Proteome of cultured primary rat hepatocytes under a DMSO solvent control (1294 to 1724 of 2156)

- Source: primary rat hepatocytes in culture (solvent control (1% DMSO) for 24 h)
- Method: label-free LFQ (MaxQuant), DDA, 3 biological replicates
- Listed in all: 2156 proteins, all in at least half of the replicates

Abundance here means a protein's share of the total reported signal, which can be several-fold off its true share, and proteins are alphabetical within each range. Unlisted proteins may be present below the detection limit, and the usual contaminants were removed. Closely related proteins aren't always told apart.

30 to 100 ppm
- A0A0G2K5C9
- A0A0G2K8D6
- A0A0G2K8K0
- A0A1B0GWY3
- A1cf
- Abcb11
- Abcb7
- Abcf1
- Abcg3l1
- Abhd11
- Acaca
- Acacb
- Acot12
- Acsl4
- Acsm2
- Acss2
- Acy3
- Adh6
- Adpgk
- Adss
- Agmo
- Aimp2
- Akap1
- Akr1c1
- Alcam
- Aldh16a1
- Aldh1a7
- Alyref
- Ambp
- Anxa3
- Anxa7
- Apeh
- Apex1
- Apoa2
- Apol9a
- Apoo
- Arfgap2
- Arl8b
- Arpc1b
- Asah1
- Aspg
- Asph
- Asrgl1
- Atad1
- Atad3a
- Atp11c
- Atp1b3
- Atp6v0d1
- Atp6v1a
- Atp6v1b2
- Atp6v1e1
- Bag3
- Bckdk
- Bcs1l
- Blvra
- Bola2
- Bpnt1
- Btf3l4
- Bzw1
- C5h1orf50
- C9h2orf72
- Ca14
- Cab39
- Cald1
- Capns1
- Caprin1
- Cars1
- Casp7
- Ccdc47
- Ccs
- Cd2ap
- Cdc37
- Cdh2
- Cdk5rap3
- Cds2
- Ces2c
- Ces2h
- Chchd3
- Chordc1
- Cisd3
- Clpp
- Clptm1
- Cltb
- Clu
- Cmas
- Cmc1
- Coa3
- Cobll1
- Cops3
- Cops4
- Cops5
- Cops8
- Coq6
- Coq7
- Coro1b
- Creld2
- Csde1
- Cse1l
- Csrp1
- Cxadr
- Cyb5b
- Cyp1a2
- Cyp2c12
- Cyp2d4
- Cyp39a1
- Cyp4a10
- D2hgdh
- Dap3
- Dctn2
- Ddb1
- Ddrgk1
- Ddx39b/Ddx39a
- Ddx6
- Dera
- Derl1
- Dguok
- Dhx15
- Diaph1
- Dnaja3
- Dnajc11
- Dnm1l
- Dnm2
- Dpyd
- Dscaml1
- Dusp3
- Echdc1
- Ecpas
- Eefsec
- Eif2a
- Eif2ak2
- Eif2b3
- Eif3k
- Eif4g2
- Enpp3
- Eps8l2
- Erap1
- Erlin1
- Ermp1
- Ero1a
- F11r
- F7FA68
- Fam120a
- Fam210a
- Fam98b
- Farsb
- Fdxr
- Fech
- Fermt2
- Fga
- Fgb
- Fkbp5
- Fkbp8
- Fn3krp
- Fus
- G3bp1
- G3bp2
- G6pc
- Gart
- Gck
- Get3
- Gfpt1
- Ghitm
- Gm2a
- Gmfb
- Gmps
- Gnas
- Gnb1
- Gng12
- Golph3
- Gphn
- Gps1
- Gpt
- Gyg1
- Gys2
- Hars1
- Hccs
- Hexa
- Higd1a
- Hnrnph1
- Hnrnpm
- Hspb8
- Htra2
- Hypk
- Iars2
- Icam1
- Ide
- Idh3B
- Ifgga2l1
- Igtp
- Impa1
- Ipo4
- Ipo5
- Irgm
- Jup
- Keg1
- Khsrp
- Kpna2
- Kpna3
- Kpna4
- L2hgdh
- L3hypdh
- Lancl1
- Lars1
- Ldhd
- Lgals9
- Lmf2
- Lpcat3
- Lpgat1
- Lrba
- Lrp1
- Lrpap1
- Lrrfip1
- M6pr
- Man1a2
- Man2a1
- Man2c1
- Map1
- Mapk1
- Mat2a
- Mavs
- Mbl2
- Mcts1
- Mcu
- Memo1
- Mesd
- Mettl26
- Mfge8
- Mia2
- Mmgt1
- Mri1
- Mrpl37
- Mt-nd1
- Mt1
- Mtap
- Mtdh
- Mtfp1
- Mthfs
- Mtx1
- Naa15
- Naga
- Nags
- Naprt
- Nat1
- Naxd
- Ndufb2
- Nedd4
- Nfs1
- Nipsnap3b
- Nmt1
- Nnmt
- Npepl1
- Nploc4
- Nsf
- Nudt21
- Opa1
- Ostf1
- Urinary protein 1 (P81827)
- Urinary protein 3 (P83121)
- Pabpc4
- Pacsin3
- Pafah1b1
- Pak2
- Paqr9
- Parva
- Pck1
- Pcmt1
- Pcna
- Pcyt1a/Pcyt1b
- Pdcd5
- Pdhx
- Pdlim5
- Pdzk1
- Pef1
- Pex16
- Pfdn6
- Pfkl
- Pgpep1
- Pgrmc2
- Phgdh
- Phpt1
- Picalm
- Pin1
- Pir
- Pitpna
- Pitpnb
- Pitrm1
- Pla2g12b
- Plbd1
- Plg
- Plin3
- Plpbp
- Pls1
- Pmpcb
- Pnpla8
- Poldip2
- Pole
- Ppm1a
- Ppm1b
- Ppox
- Ppp1r7
- Ppp2r2a
- Ppp2r4
- Ppp6c
- Prkaa2
- Prkaca
- Prkag1
- Prkar2a
- Prpsap2
- Psat1
- Psmd9
- Psmf1
- Ptges2
- Ptpmt1
- Pura
- Pycr3
- Pyroxd2
- UPF0598 protein C8orf82 homolog (Q642A4)
- Qars1
- Rab10
- Rab5b
- Rab6a
- Rangap1
- Rbbp7
- Rbm39
- Reep5
- Rig1
- Rmdn1
- Rmdn3
- Rnpep
- Rpl29
- Rras
- Rtn4
- Ruvbl1
- Sae1
- Samm50
- Scarb2
- Scd1
- Sco1
- Scrn2
- Sdsl
- Sec24c
- Sel1l
- Selenof
- Sepsecs
- Septin11
- Septin2
- Septin7
- Sf1
- Sfxn5
- Sgpl1
- Sgta
- Sigmar1
- Skic8
- Slc22a7
- Slc26a1
- Slc38a3
- Slco1a1
- Slco1b2
- Snrpa
- Snrpd1
- Snrpd2
- Snrpf
- Snrpg
- Snx2
- Soat2
- Sorbs2
- Spryd4
- Sqle
- Sqstm1
- Srm
- Srp54
- Srp72
- Srp9
- Srpra
- Srsf7
- Stat1
- Stat2
- Sult1c2a/Sult1c2
- Swap70
- Syap1
- Syncrip
- Synj2bp
- Tat
- Tbcb
- Tbl2
- Tdo2
- Tfam
- Thnsl2
- Timm10
- Timm23
- Tm9sf4
- Tmed4
- Tmem14c
- Tmpo
- Tmx1
- Tnpo1
- Tom1
- Tpm4
- Trim25
- Trim28
- Tsfm
- Ttc36
- Ttc38
- Ttr
- Tubb6
- Twf1
- Txndc12
- Tymp
- U2af1
- U2af2
- Uba5
- Uba6
- Ube2k
- Ube2v2
- Ubqln1
- Ubxn1
- Ubxn4
- Uchl3
- Ufl1
- Unc45a
- Usp14
- Ust5r
- Vamp3/Vamp2
- Vamp8
- Vkorc1l1
- Vps4b
- Wars1
- Xdh
- Xpnpep1
- Zmpste24
- Zyx